Cds1 – Phosphatidate cytidylyltransferase 1 in Mus musculus

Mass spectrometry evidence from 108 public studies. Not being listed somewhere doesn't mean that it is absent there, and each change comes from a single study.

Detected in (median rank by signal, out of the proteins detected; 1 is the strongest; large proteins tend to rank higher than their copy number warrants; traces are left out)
* rod photoreceptors: #320 of 1100 (1 study)
* small intestine epithelium: #1000 of 4900 (1 study)
* cone photoreceptors: #550 of 1100 (1 study)
* retina: #1200 of 4400 (13 studies, middle half 1000 to 1300)
* intestinal epithelial cells: #1700 of 7300 (1 study)
* small intestine: #1900 of 6000 (2 studies, 1200 to 2500)
* round spermatids: #2000 of 6100 (2 studies, 1900 to 2000)
* neural retina: #2000 of 6200 (2 studies)
* MII oocytes: #2000 of 5200 (3 studies, 1500 to 2100)
* oocytes: #1700 of 3700 (3 studies, 1200 to 2200)
* ileum: #2200 of 6100 (1 study)
* late 1-cell embryo: #2100 of 5200 (2 studies, 2000 to 2300)
* cerebellum: #2500 of 6600 (5 studies, 1800 to 2800)
* full-grown oocytes: #1800 of 3400 (1 study)
* colon epithelial cells: #2400 of 5800 (4 studies, 1800 to 3000)
* late 2-cell embryo: #2300 of 5200 (2 studies, 2100 to 2600)
* colon: #3000 of 8800 (3 studies, 2600 to 4500)
* cortex: #2600 of 6700 (1 study)
* forebrain excitatory neurons: #2200 of 4700 (1 study)
* sperm: #2000 of 3800 (2 studies, 1800 to 2300)
* intestine: #2600 of 6200 (2 studies, 1900 to 3300)
* brain endothelial cells: #2800 of 7200 (1 study)
* cerebral cortex: #2900 of 7100 (4 studies, 2100 to 5000)
* proximal colon: #2700 of 5900 (1 study)
* distal colon: #2800 of 6000 (1 study)
* testis: #2700 of 5500 (4 studies, 2200 to 3800)
* large intestine: #3100 of 7300 (1 study)
* jejunum: #3300 of 7600 (2 studies, 2300 to 4300)
* microglia: #3600 of 8500 (2 studies, 3300 to 3900)
* hippocampus: #3300 of 6700 (12 studies, middle half 2600 to 4400)
* colon epithelium (Mus musculus with Citrobacter rodentium): #3200 of 6300 (1 study)
* stomach: #3500 of 7100 (1 study)
* paw skin: #3600 of 6900 (2 studies, 3200 to 3900)
* brain: #3600 of 6700 (17 studies, middle half 2800 to 4500)
* spinal cord macrophages: #4200 of 8400 (1 study)
* prefrontal cortex: #3900 of 6300 (2 studies, 3700 to 4000)
* primary neurons: #4800 of 9200 (1 study)
* striatum: #4400 of 7200 (4 studies, 3400 to 5900)
* thalamus: #4900 of 8800 (1 study)
* hypothalamus: #4100 of 6000 (1 study)
* lung: #5400 of 9700 (1 study)
* spermatocytes: #4800 of 7000 (1 study)
* kidney: #5900 of 11000 (1 study)
* thymus: #5400 of 8000 (1 study)

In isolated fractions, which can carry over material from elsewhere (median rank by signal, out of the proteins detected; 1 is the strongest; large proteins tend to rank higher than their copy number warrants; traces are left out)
* brain, extracellular vesicles: #820 of 3700 (1 study)
* retina, membranes: #1200 of 4200 (1 study)

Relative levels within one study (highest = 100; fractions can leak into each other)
* 4-cell embryo 100, MII oocytes 99, late 1-cell embryo 91, late 2-cell embryo 82, down to blastocyst 18
* brain 100, kidney 35, liver 16
* small intestine 100, brain 65, stomach 31, large intestine 30, down to lung 15
* dorsal spinal cord 100, dorsal root ganglion 60, paw skin 51, sciatic nerve 14
* cerebellum 100, frontal cortex 33, hippocampus 30, tectum 27, down to striatum 19
* retina 100, rod photoreceptors 51, cone photoreceptors 27

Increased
* 4 weeks vs 1 week of age — brain of C57BL/6J mice — 2.3x (n=9)
* epithelial Dhps deletion vs floxed control, both infected with Citrobacter rodentium — isolated colonic epithelial cells of mice — 2.5x (n=3)
* differentiated enterocyte-like state (Wnt inhibition with IWP-2) vs crypt-like state (Wnt stimulation with CHIR99021) — mini-gut organoids grown from mouse Lgr5+ intestinal stem cells in Matrigel — 8.6x (n=3)
* differentiated (Wnt inhibition, IWP-2) vs crypt-like (Wnt stimulation, CHIR99021) — mini-gut organoids grown in Matrigel from mouse Lgr5+ intestinal stem cells — 8.1x (n=3)
* Foxn1 overexpression vs GFP control, both in normoxia — cultured mouse keratinocytes co-cultured with dermal fibroblasts — 4x
* Foxn1 overexpression vs GFP control, both in hypoxia — cultured mouse keratinocytes co-cultured with dermal fibroblasts — 3.1x
* 4 weeks vs 1 week of age — kidney of C57BL/6J mice — 1.8x (n=10)
* postnatal day 5 vs day 2 — oocytes isolated from mouse ovaries — 2.5x (n=6)
* postnatal day 15 vs day 10 — oocytes isolated from mouse ovaries — 1.8x (n=6)
* round spermatids vs late diplotene spermatocytes — sorted male germ cells from mouse testis — 1.5x (n=3)
* spared nerve injury vs sham surgery, 7 days after — sciatic nerve of 12-week-old male mice — 2.2x (n=6)

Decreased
* 8-cell embryo vs 4-cell embryo — mouse oocytes and preimplantation embryos — 1.7x (n=3)
* blastocyst vs full-grown oocyte — blastocysts from C57BL/6J female x PWK/PhJ male mice, cultured in vitro from 8-cell embryos vs full-grown oocytes of C57BL/6J female mice — quantified only in Full-grown oocyte (n=2)
* lysolecithin lesion at 7 dpi vs no injection — corpus callosum of mice — 1.6x (n=4)
* liver-specific Uox knockout vs control — kidney of mice with hepatocyte-specific Uox deletion and control mice — 1.6x (n=6)
* Tmed6 knockdown vs control — mouse MIN6 pancreatic beta-cells — 1.5x (n=4)
* rd10 retinal degeneration vs wild type, both dark-reared — retina of dark-reared C57BL/6J mice at about postnatal day 37 — 1.7x (n=4)
* spared nerve injury vs sham surgery, 14 days after — sciatic nerve of 4-week-old male mice — 1.6x (n=6)
* NHWD870 (4 mg/kg, 3 weeks) vs untreated — testis of six-week-old male C57 mice — 1.5x (n=3)

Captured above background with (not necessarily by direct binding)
* astrocyte TurboID endfoot pull-down vs tdTomato control pull-down, both LPS-injected — streptavidin pull-downs of biotinylated proteins from isolated cortical blood vessels of adult mice with astrocyte-specific AAV expression — quantified only in TurboID LPS (n=3)
* Anxa1-Cre APEX2 pull-down vs Cre-negative control, Lrrk2 G2019S vehicle — streptavidin pull-downs of APEX2-biotinylated proteins from the striatum of adult mice with Anxa1-Cre-targeted dopamine axons — 130x (n=3)

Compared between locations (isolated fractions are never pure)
* isolated brain endothelial cells vs full brain tissue — Mus musculus — 2x lower (n=4)
* cerebellum vs frontal cortex — Mus musculus — 3x higher (n=8)
* cTECs vs mTECs — Mus musculus — 1.6x higher (n=3)
* dorsal spinal cord vs dorsal root ganglia — Mus musculus — 1.6x higher (n=6)
* villi vs crypts, both pair-fed — Mus musculus — 2.2x higher (n=7)
* kidney vs brain — Mus musculus — 2.9x lower (n=2)
* liver vs brain — Mus musculus — 6.2x lower (n=2)
* outer nuclear layer vs photoreceptor segments, in control mice — Mus musculus — 2.7x higher (n=6)

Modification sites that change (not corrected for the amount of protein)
* S37 phosphorylation (P98191): pilocarpine-induced status epilepticus vs mock treatment, both 4 h after, diazepam given to both — hippocampus of adult male C57BL/6N mice — 1.3x lower (n=4)